## Coagulation factor 5/8 type, C-terminal (BT_1050) in Bacteroides thetaiotaomicron

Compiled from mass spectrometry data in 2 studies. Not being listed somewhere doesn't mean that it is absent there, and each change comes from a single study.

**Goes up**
- egg-white protein vs glucose as sole carbon source [Bacteroides thetaiotaomicron VPI-5482 cultures in minimal medium]: quantified only in Egg white (n=3)
- mucin vs glucose as sole carbon source [Bacteroides thetaiotaomicron VPI-5482 cultures in minimal medium]: quantified only in Mucin (n=3)
- egg-white protein vs yeast protein as sole carbon source [Bacteroides thetaiotaomicron VPI-5482 cultures in minimal medium]: quantified only in Egg white (n=4)

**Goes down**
- glucose-6-phosphate dehydrogenase (BT1221) deletion vs wild type [outer membrane vesicles from cultures of Bacteroides thetaiotaomicron VPI-5482]: 3.3-fold (n=5)